# TGGT1_309730 – thioredoxin reductase in Toxoplasma gondii [S7W164]

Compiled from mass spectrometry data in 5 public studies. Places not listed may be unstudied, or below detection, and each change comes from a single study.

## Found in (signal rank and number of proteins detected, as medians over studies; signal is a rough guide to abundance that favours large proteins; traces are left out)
- tachyzoites; no. 240 of 4400 (3 studies, 190 to 460)
- cultured cells; no. 210 of 2600 (1 study)

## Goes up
- cultured human cells; Toxoplasma gondii infection vs uninfected: quantified only in infected (n=6)